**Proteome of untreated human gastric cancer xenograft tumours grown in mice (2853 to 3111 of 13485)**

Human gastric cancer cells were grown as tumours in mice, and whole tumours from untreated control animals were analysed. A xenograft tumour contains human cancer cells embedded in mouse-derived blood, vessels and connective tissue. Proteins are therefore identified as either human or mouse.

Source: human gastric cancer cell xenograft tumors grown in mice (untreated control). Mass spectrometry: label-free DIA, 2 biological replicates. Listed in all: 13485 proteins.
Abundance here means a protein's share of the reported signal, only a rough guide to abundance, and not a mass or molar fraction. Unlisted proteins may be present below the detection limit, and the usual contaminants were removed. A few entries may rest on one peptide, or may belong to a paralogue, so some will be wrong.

LNPK (Endoplasmic reticulum junction formation protein lunapark) from Homo sapiens: 49 ppm; USE1 (Vesicle transport protein USE1) from Homo sapiens: 49 ppm; ISOC1 (Isochorismatase domain-containing protein 1) from Homo sapiens: 48 ppm; CIZ1 (Cip1-interacting zinc finger protein) from Homo sapiens: 48 ppm; NT5DC3 (5'-nucleotidase domain-containing protein 3) from Homo sapiens: 48 ppm; Il1rap (Interleukin-1 receptor accessory protein) from Mus musculus: 48 ppm; BPNT1 (3'(2'),5'-bisphosphate nucleotidase 1) from Homo sapiens: 48 ppm; ANXA3 (Annexin A3) from Homo sapiens: 48 ppm; WASHC2A (WASH complex subunit 2A) from Homo sapiens: 48 ppm; ALAD (Delta-aminolevulinic acid dehydratase) from Homo sapiens: 48 ppm; RPP30 (Ribonuclease P protein subunit p30) from Homo sapiens: 48 ppm; MPST (3-mercaptopyruvate sulfurtransferase) from Homo sapiens: 48 ppm; TNPO3 (Transportin-3) from Homo sapiens: 48 ppm; C1qbp (Complement component 1 Q subcomponent-binding protein, mitochondrial) from Mus musculus: 48 ppm; Xdh (Xanthine dehydrogenase/oxidase) from Mus musculus: 48 ppm; SCAMP1 (Secretory carrier-associated membrane protein 1) from Homo sapiens: 48 ppm; Klc2 (Kinesin light chain 2) from Mus musculus: 48 ppm; Ighg2b (Immunoglobulin heavy constant gamma 2B) from Mus musculus: 48 ppm; MICAL3 ([F-actin]-monooxygenase MICAL3) from Homo sapiens: 48 ppm; ACYP1 (Acylphosphatase-1) from Homo sapiens: 48 ppm; FLOT1 (Flotillin-1) from Homo sapiens: 48 ppm; PDE2A (cGMP-dependent 3',5'-cyclic phosphodiesterase) from Homo sapiens: 48 ppm; ILKAP (Integrin-linked kinase-associated serine/threonine phosphatase 2C) from Homo sapiens: 48 ppm; PEPD (Xaa-Pro dipeptidase) from Homo sapiens: 48 ppm; RAB5A (Ras-related protein Rab-5A) from Homo sapiens: 48 ppm; UACA (Uveal autoantigen with coiled-coil domains and ankyrin repeats) from Homo sapiens: 48 ppm.
Abracl (Costars family protein ABRACL) from Mus musculus: 48 ppm; ACADSB (Short/branched chain specific acyl-CoA dehydrogenase, mitochondrial) from Homo sapiens: 48 ppm; Plek (Pleckstrin) from Mus musculus: 48 ppm; LRRC20 (Leucine-rich repeat-containing protein 20) from Homo sapiens: 48 ppm; EIF4G3 (Eukaryotic translation initiation factor 4 gamma 3) from Homo sapiens: 48 ppm; PELP1 (Proline-, glutamic acid- and leucine-rich protein 1) from Homo sapiens: 48 ppm; CA13 (Carbonic anhydrase 13) from Homo sapiens: 48 ppm; THOC3 (THO complex subunit 3) from Homo sapiens: 48 ppm; MRPL47 (Large ribosomal subunit protein uL29m) from Homo sapiens: 48 ppm; Hnrnpa0 (Heterogeneous nuclear ribonucleoprotein A0) from Mus musculus: 48 ppm; Actn4 (Alpha-actinin-4) from Mus musculus: 48 ppm; ASF1B (Histone chaperone ASF1B) from Homo sapiens: 48 ppm; GTF2F2 (General transcription factor IIF subunit 2) from Homo sapiens: 48 ppm; NMRAL1 (NmrA-like family domain-containing protein 1) from Homo sapiens: 48 ppm; CRTAP (Cartilage-associated protein) from Homo sapiens: 48 ppm; PRKAG1 (5'-AMP-activated protein kinase subunit gamma-1) from Homo sapiens: 47 ppm; ZW10 (Centromere/kinetochore protein zw10 homolog) from Homo sapiens: 47 ppm; DARS2 (Aspartate--tRNA ligase, mitochondrial) from Homo sapiens: 47 ppm; CAMK1D (Calcium/calmodulin-dependent protein kinase type 1D) from Homo sapiens: 47 ppm; PRPF4 (U4/U6 small nuclear ribonucleoprotein Prp4) from Homo sapiens: 47 ppm; Trim25 (E3 ubiquitin/ISG15 ligase TRIM25) from Mus musculus: 47 ppm; WDR70 (WD repeat-containing protein 70) from Homo sapiens: 47 ppm; CNIH4 (Protein cornichon homolog 4) from Homo sapiens: 47 ppm; DHCR7 (7-dehydrocholesterol reductase) from Homo sapiens: 47 ppm; CCDC174 (Coiled-coil domain-containing protein 174) from Homo sapiens: 47 ppm; TAP2 (Antigen peptide transporter 2) from Homo sapiens: 47 ppm.
RIOK2 (Serine/threonine-protein kinase RIO2) from Homo sapiens: 47 ppm; DCTN3 (Dynactin subunit 3) from Homo sapiens: 47 ppm; CPSF2 (Cleavage and polyadenylation specificity factor subunit 2) from Homo sapiens: 47 ppm; H6PD (GDH/6PGL endoplasmic bifunctional protein) from Homo sapiens: 47 ppm; TBL1XR1 (F-box-like/WD repeat-containing protein TBL1XR1) from Homo sapiens: 47 ppm; Aco2 (Aconitate hydratase, mitochondrial) from Mus musculus: 47 ppm; TRIP6 (Thyroid receptor-interacting protein 6) from Homo sapiens: 47 ppm; Stip1 (Stress-induced-phosphoprotein 1) from Mus musculus: 47 ppm; Ncf2 (Neutrophil cytosol factor 2) from Mus musculus: 47 ppm; MED20 (Mediator of RNA polymerase II transcription subunit 20) from Homo sapiens: 47 ppm; Flnb (Filamin-B) from Mus musculus: 47 ppm; Ganab (Neutral alpha-glucosidase AB) from Mus musculus: 47 ppm; TRMT112 (Multifunctional methyltransferase subunit TRM112-like protein) from Homo sapiens: 47 ppm; GMPR (GMP reductase 1) from Homo sapiens: 47 ppm; IFITM3 (Interferon-induced transmembrane protein 3) from Homo sapiens: 47 ppm; ZNF638 (Zinc finger protein 638) from Homo sapiens: 47 ppm; XPO4 (Exportin-4) from Homo sapiens: 47 ppm; NDUFB3 (NADH dehydrogenase [ubiquinone] 1 beta subcomplex subunit 3) from Homo sapiens: 47 ppm; UBXN4 (UBX domain-containing protein 4) from Homo sapiens: 47 ppm; COX20 (Cytochrome c oxidase assembly protein COX20, mitochondrial) from Homo sapiens: 47 ppm; WBP2 (WW domain-binding protein 2) from Homo sapiens: 47 ppm; NFU1 (NFU1 iron-sulfur cluster scaffold homolog, mitochondrial) from Homo sapiens: 47 ppm; MRPL15 (Large ribosomal subunit protein uL15m) from Homo sapiens: 47 ppm; Psmb8 (Proteasome subunit beta type-8) from Mus musculus: 47 ppm; OSBPL3 (Oxysterol-binding protein-related protein 3) from Homo sapiens: 47 ppm; ABRAXAS1 (BRCA1-A complex subunit Abraxas 1) from Homo sapiens: 47 ppm.
Ctsa (Lysosomal protective protein) from Mus musculus: 47 ppm; IPO8 (Importin-8) from Homo sapiens: 47 ppm; HMGN1 (Non-histone chromosomal protein HMG-14) from Homo sapiens: 46 ppm; TBC1D13 (TBC1 domain family member 13) from Homo sapiens: 46 ppm; PTPN11 (Tyrosine-protein phosphatase non-receptor type 11) from Homo sapiens: 46 ppm; RAB27A (Ras-related protein Rab-27A) from Homo sapiens: 46 ppm; GIGYF2 (GRB10-interacting GYF protein 2) from Homo sapiens: 46 ppm; PBK (Lymphokine-activated killer T-cell-originated protein kinase) from Homo sapiens: 46 ppm; Phgdh (D-3-phosphoglycerate dehydrogenase) from Mus musculus: 46 ppm; FHIP2A (FHF complex subunit HOOK interacting protein 2A) from Homo sapiens: 46 ppm; Rrbp1 (Ribosome-binding protein 1) from Mus musculus: 46 ppm; Lrrc59 (Leucine-rich repeat-containing protein 59) from Mus musculus: 46 ppm; Rpl4 (Large ribosomal subunit protein uL4) from Mus musculus: 46 ppm; Furin (Furin) from Mus musculus: 46 ppm; POLR2C (DNA-directed RNA polymerase II subunit RPB3) from Homo sapiens: 46 ppm; Wdr91 (WD repeat-containing protein 91) from Mus musculus: 46 ppm; SLC2A3 (Solute carrier family 2, facilitated glucose transporter member 3) from Homo sapiens: 46 ppm; XPO5 (Exportin-5) from Homo sapiens: 46 ppm; GMPPA (Mannose-1-phosphate guanylyltransferase regulatory subunit alpha) from Homo sapiens: 46 ppm; WDHD1 (WD repeat and HMG-box DNA-binding protein 1) from Homo sapiens: 46 ppm; PKHD1L1 (Fibrocystin-L) from Homo sapiens: 46 ppm; NRM (Nurim) from Homo sapiens: 46 ppm; MAIP1 (m-AAA protease-interacting protein 1, mitochondrial) from Homo sapiens: 46 ppm; Smchd1 (Structural maintenance of chromosomes flexible hinge domain-containing protein 1) from Mus musculus: 46 ppm; VAC14 (Protein VAC14 homolog) from Homo sapiens: 46 ppm; ALG5 (Dolichyl-phosphate beta-glucosyltransferase) from Homo sapiens: 46 ppm.
Psap (Prosaposin) from Mus musculus: 46 ppm; MAN2A1 (Alpha-mannosidase 2) from Homo sapiens: 46 ppm; Txndc17 (Thioredoxin domain-containing protein 17) from Mus musculus: 46 ppm; TOM1 (Target of Myb1 membrane trafficking protein) from Homo sapiens: 46 ppm; RAVER1 (Ribonucleoprotein PTB-binding 1) from Homo sapiens: 46 ppm; RUFY2 (RUN and FYVE domain-containing protein 2) from Homo sapiens: 46 ppm; Nrdc (Nardilysin) from Mus musculus: 46 ppm; EPS8L2 (Epidermal growth factor receptor kinase substrate 8-like protein 2) from Homo sapiens: 46 ppm; NIFK (MKI67 FHA domain-interacting nucleolar phosphoprotein) from Homo sapiens: 46 ppm; CEBPZ (CCAAT/enhancer-binding protein zeta) from Homo sapiens: 46 ppm; RBM17 (Splicing factor 45) from Homo sapiens: 46 ppm; IFI35 (Interferon-induced 35 kDa protein) from Homo sapiens: 46 ppm; Uba1 (Ubiquitin-like modifier-activating enzyme 1) from Mus musculus: 46 ppm; ABHD11 (sn-1-specific diacylglycerol lipase ABHD11) from Homo sapiens: 46 ppm; Capza2 (F-actin-capping protein subunit alpha-2) from Mus musculus: 46 ppm; NDUFA10 (NADH dehydrogenase [ubiquinone] 1 alpha subcomplex subunit 10, mitochondrial) from Homo sapiens: 46 ppm; Ndufs3 (NADH dehydrogenase [ubiquinone] iron-sulfur protein 3, mitochondrial) from Mus musculus: 46 ppm; Ssb (Lupus La protein homolog) from Mus musculus: 46 ppm; MRPS22 (Small ribosomal subunit protein mS22) from Homo sapiens: 46 ppm; Psat1 (Phosphoserine aminotransferase) from Mus musculus: 46 ppm; Cybb (NADPH oxidase 2) from Mus musculus: 46 ppm; Lap3 (Cytosol aminopeptidase) from Mus musculus: 46 ppm; PITPNB (Phosphatidylinositol transfer protein beta isoform) from Homo sapiens: 46 ppm; ARG2 (Arginase-2, mitochondrial) from Homo sapiens: 46 ppm; DYSF (Dysferlin) from Homo sapiens: 46 ppm; HDHD5 (Haloacid dehalogenase-like hydrolase domain-containing 5) from Homo sapiens: 46 ppm.
CHD8 (Chromodomain-helicase-DNA-binding protein 8) from Homo sapiens: 46 ppm; Crk (Adapter molecule crk) from Mus musculus: 46 ppm; ARMC8 (Armadillo repeat-containing protein 8) from Homo sapiens: 46 ppm; MICOS13 (MICOS complex subunit MIC13) from Homo sapiens: 46 ppm; MOGS (Mannosyl-oligosaccharide glucosidase) from Homo sapiens: 46 ppm; AGK (Acylglycerol kinase, mitochondrial) from Homo sapiens: 46 ppm; GBP1 (Guanylate-binding protein 1) from Homo sapiens: 46 ppm; Rpn1 (Dolichyl-diphosphooligosaccharide--protein glycosyltransferase subunit 1) from Mus musculus: 46 ppm; NUP153 (Nuclear pore complex protein Nup153) from Homo sapiens: 46 ppm; MLF2 (Myeloid leukemia factor 2) from Homo sapiens: 46 ppm; DHX58 (ATP-dependent RNA helicase DHX58) from Homo sapiens: 46 ppm; HMGCL (Hydroxymethylglutaryl-CoA lyase, mitochondrial) from Homo sapiens: 45 ppm; FKBP8 (Peptidyl-prolyl cis-trans isomerase FKBP8) from Homo sapiens: 45 ppm; ZMYM4 (Zinc finger MYM-type protein 4) from Homo sapiens: 45 ppm; WDR12 (Ribosome biogenesis protein WDR12) from Homo sapiens: 45 ppm; LTN1 (E3 ubiquitin-protein ligase listerin) from Homo sapiens: 45 ppm; PAK4 (Serine/threonine-protein kinase PAK 4) from Homo sapiens: 45 ppm; SNX20 (Sorting nexin-20) from Homo sapiens: 45 ppm; Iigp1 (Interferon-inducible GTPase 1) from Mus musculus: 45 ppm; PPFIBP1 (Liprin-beta-1) from Homo sapiens: 45 ppm; Pdxk (Pyridoxal kinase) from Mus musculus: 45 ppm; PRRC2C (Protein PRRC2C) from Homo sapiens: 45 ppm; Atp5me (ATP synthase F(0) complex subunit e, mitochondrial) from Mus musculus: 45 ppm; SNX8 (Sorting nexin-8) from Homo sapiens: 45 ppm; Cct5 (T-complex protein 1 subunit epsilon) from Mus musculus: 45 ppm; HLA-C (HLA class I histocompatibility antigen, C alpha chain) from Homo sapiens: 45 ppm.
Epb41l2 (Band 4.1-like protein 2) from Mus musculus: 45 ppm; Atp5if1 (ATPase inhibitor, mitochondrial) from Mus musculus: 45 ppm; MPHOSPH10 (U3 small nucleolar ribonucleoprotein protein MPP10) from Homo sapiens: 45 ppm; Stmn1 (Stathmin) from Mus musculus: 45 ppm; GATD3 (Glutamine amidotransferase-like class 1 domain-containing protein 3, mitochondrial) from Homo sapiens: 45 ppm; MRNIP (MRN complex-interacting protein) from Homo sapiens: 45 ppm; HOMER3 (Homer protein homolog 3) from Homo sapiens: 45 ppm; Psme2 (Proteasome activator complex subunit 2) from Mus musculus: 45 ppm; P4ha1 (Prolyl 4-hydroxylase subunit alpha-1) from Mus musculus: 45 ppm; EFR3A (Protein EFR3 homolog A) from Homo sapiens: 45 ppm; Mov10 (Putative helicase MOV-10) from Mus musculus: 45 ppm; DNAJC11 (DnaJ homolog subfamily C member 11) from Homo sapiens: 45 ppm; Ptprc (Receptor-type tyrosine-protein phosphatase C) from Mus musculus: 45 ppm; REEP3 (Receptor expression-enhancing protein 3) from Homo sapiens: 45 ppm; Myo1e (Unconventional myosin-Ie) from Mus musculus: 45 ppm; LNPEP (Leucyl-cystinyl aminopeptidase) from Homo sapiens: 45 ppm; EXOSC2 (Exosome complex component RRP4) from Homo sapiens: 45 ppm; USP39 (Ubiquitin carboxyl-terminal hydrolase 39) from Homo sapiens: 45 ppm; Hsd17b4 (Peroxisomal multifunctional enzyme type 2) from Mus musculus: 45 ppm; Abhd12 (Lysophosphatidylserine lipase ABHD12) from Mus musculus: 45 ppm; SUPT6H (Transcription elongation factor SPT6) from Homo sapiens: 45 ppm; TREX1 (Three-prime repair exonuclease 1) from Homo sapiens: 45 ppm; CTBS (Di-N-acetylchitobiase) from Homo sapiens: 45 ppm; LAMTOR1 (Ragulator complex protein LAMTOR1) from Homo sapiens: 45 ppm; NUP62 (Nuclear pore glycoprotein p62) from Homo sapiens: 45 ppm; SLC16A3 (Monocarboxylate transporter 4) from Homo sapiens: 45 ppm.
Abhd14b (Putative protein-lysine deacylase ABHD14B) from Mus musculus: 45 ppm; PDXDC1 (Pyridoxal-dependent decarboxylase domain-containing protein 1) from Homo sapiens: 45 ppm; Rpn2 (Dolichyl-diphosphooligosaccharide--protein glycosyltransferase subunit 2) from Mus musculus: 45 ppm; ZC3H15 (Zinc finger CCCH domain-containing protein 15) from Homo sapiens: 45 ppm; Spta1 (Spectrin alpha chain, erythrocytic 1) from Mus musculus: 45 ppm; Ldb3 (LIM domain-binding protein 3) from Mus musculus: 45 ppm; Dars1 (Aspartate--tRNA ligase, cytoplasmic) from Mus musculus: 45 ppm; FMNL3 (Formin-like protein 3) from Homo sapiens: 45 ppm; NUP98 (Nuclear pore complex protein Nup98-Nup96) from Homo sapiens: 45 ppm; CARS1 (Cysteine--tRNA ligase, cytoplasmic) from Homo sapiens: 45 ppm; DOCK7 (Dedicator of cytokinesis protein 7) from Homo sapiens: 45 ppm; SPAG7 (Sperm-associated antigen 7) from Homo sapiens: 44 ppm; LXN (Latexin) from Homo sapiens: 44 ppm; RP2 (Protein XRP2) from Homo sapiens: 44 ppm; Lama4 (Laminin subunit alpha-4) from Mus musculus: 44 ppm; L1RE1 (LINE-1 retrotransposable element ORF1 protein) from Homo sapiens: 44 ppm; LANCL1 (Glutathione S-transferase LANCL1) from Homo sapiens: 44 ppm; DPYD (Dihydropyrimidine dehydrogenase [NADP(+)]) from Homo sapiens: 44 ppm; EEF1E1 (Eukaryotic translation elongation factor 1 epsilon-1) from Homo sapiens: 44 ppm; SMARCAD1 (SWI/SNF-related matrix-associated actin-dependent regulator of chromatin subfamily A containing DEAD/H box 1) from Homo sapiens: 44 ppm; PSPH (Phosphoserine phosphatase) from Homo sapiens: 44 ppm; CIAO2B (Cytosolic iron-sulfur assembly component 2B) from Homo sapiens: 44 ppm; Kctd12 (BTB/POZ domain-containing protein KCTD12) from Mus musculus: 44 ppm; Cd63 (CD63 antigen) from Mus musculus: 44 ppm; Hk3 (Hexokinase-3) from Mus musculus: 44 ppm; PUS1 (Pseudouridylate synthase 1 homolog) from Homo sapiens: 44 ppm.
ANK2 (Ankyrin-2) from Homo sapiens: 44 ppm; Gcn1 (Stalled ribosome sensor GCN1) from Mus musculus: 44 ppm; GTF2A2 (Transcription initiation factor IIA subunit 2) from Homo sapiens: 44 ppm; CTIF (CBP80/20-dependent translation initiation factor) from Homo sapiens: 44 ppm; QPCTL (Glutaminyl-peptide cyclotransferase-like protein) from Homo sapiens: 44 ppm; SCRN2 (Secernin-2) from Homo sapiens: 44 ppm; PPIC (Peptidyl-prolyl cis-trans isomerase C) from Homo sapiens: 44 ppm; RETREG3 (Reticulophagy regulator 3) from Homo sapiens: 44 ppm; MTX2 (Metaxin-2) from Homo sapiens: 44 ppm; Fnbp1 (Formin-binding protein 1) from Mus musculus: 44 ppm; PNPLA8 (Calcium-independent phospholipase A2-gamma) from Homo sapiens: 44 ppm; ZC3H18 (Zinc finger CCCH domain-containing protein 18) from Homo sapiens: 44 ppm; CPOX (Oxygen-dependent coproporphyrinogen-III oxidase, mitochondrial) from Homo sapiens: 44 ppm; CACHD1 (VWFA and cache domain-containing protein 1) from Homo sapiens: 44 ppm; SLC35A3 (UDP-N-acetylglucosamine transporter) from Homo sapiens: 44 ppm; PPAN (Suppressor of SWI4 1 homolog) from Homo sapiens: 44 ppm; NTMT1 (N-terminal Xaa-Pro-Lys N-methyltransferase 1) from Homo sapiens: 44 ppm; Lmnb2 (Lamin-B2) from Mus musculus: 44 ppm; CWF19L2 (CWF19-like protein 2) from Homo sapiens: 44 ppm; Ehd4 (EH domain-containing protein 4) from Mus musculus: 44 ppm; NDUFV1 (NADH dehydrogenase [ubiquinone] flavoprotein 1, mitochondrial) from Homo sapiens: 44 ppm; EMC2 (ER membrane protein complex subunit 2) from Homo sapiens: 44 ppm; MMAB (Corrinoid adenosyltransferase MMAB) from Homo sapiens: 44 ppm; ZNFX1 (NFX1-type zinc finger-containing protein 1) from Homo sapiens: 44 ppm; SLC12A6 (Solute carrier family 12 member 6) from Homo sapiens: 44 ppm; M6pr (Cation-dependent mannose-6-phosphate receptor) from Mus musculus: 44 ppm.
DTNA (Dystrobrevin alpha) from Homo sapiens: 44 ppm; ZPR1 (Zinc finger protein ZPR1) from Homo sapiens: 44 ppm; Prep (Prolyl endopeptidase) from Mus musculus: 44 ppm; SIK3 (Serine/threonine-protein kinase SIK3) from Homo sapiens: 44 ppm; CEP85 (Centrosomal protein of 85 kDa) from Homo sapiens: 44 ppm; NAA25 (N-alpha-acetyltransferase 25, NatB auxiliary subunit) from Homo sapiens: 44 ppm; URGCP (Up-regulator of cell proliferation) from Homo sapiens: 44 ppm; PSMG1 (Proteasome assembly chaperone 1) from Homo sapiens: 44 ppm; NCOR1 (Nuclear receptor corepressor 1) from Homo sapiens: 44 ppm; Dnajc11 (DnaJ homolog subfamily C member 11) from Mus musculus: 44 ppm; EBNA1BP2 (Probable rRNA-processing protein EBP2) from Homo sapiens: 44 ppm; EHMT1 (Histone-lysine N-methyltransferase EHMT1) from Homo sapiens: 44 ppm; FIBP (Acidic fibroblast growth factor intracellular-binding protein) from Homo sapiens: 44 ppm; YY1 (Transcriptional repressor protein YY1) from Homo sapiens: 44 ppm; EIF2B3 (Translation initiation factor eIF2B subunit gamma) from Homo sapiens: 44 ppm; KIF2A (Kinesin-like protein KIF2A) from Homo sapiens: 44 ppm; COL6A1 (Collagen alpha-1(VI) chain) from Homo sapiens: 44 ppm; APBB2 (Amyloid beta precursor protein binding family B member 2) from Homo sapiens: 44 ppm; BUB1B (Mitotic checkpoint serine/threonine-protein kinase BUB1 beta) from Homo sapiens: 44 ppm; TTC4 (Tetratricopeptide repeat protein 4) from Homo sapiens: 44 ppm; MAP1A (Microtubule-associated protein 1A) from Homo sapiens: 44 ppm; MBOAT7 (Membrane-bound acylglycerophosphatidylinositol O-acyltransferase MBOAT7) from Homo sapiens: 44 ppm; RABGAP1 (Rab GTPase-activating protein 1) from Homo sapiens: 44 ppm; UBE2O ((E3-independent) E2 ubiquitin-conjugating enzyme) from Homo sapiens: 44 ppm; ZNRD2 (Protein ZNRD2) from Homo sapiens: 44 ppm.